# Chlamydomonas reinhardtii CHLRE_06g303300v5 (Peptidyl-prolyl cis-trans isomerase CYP38-like PsbQ-like domain-containing protein)

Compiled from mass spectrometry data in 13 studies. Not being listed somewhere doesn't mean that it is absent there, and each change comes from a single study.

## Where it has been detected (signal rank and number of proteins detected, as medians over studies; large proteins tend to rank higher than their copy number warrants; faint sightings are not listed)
- cultured cells	#1200 of 2800 (13 studies, middle half 1000 to 1700)

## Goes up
- very low CO2 (24 h) vs high CO2, in wild type [Chlamydomonas reinhardtii CC-4349 cells grown photoautotrophically]: 1.6x (n=6)
- very low CO2 (24 h) vs high CO2, in CP12 deletion mutant [Chlamydomonas reinhardtii CC-4349 cells grown photoautotrophically]: 1.6x (n=6)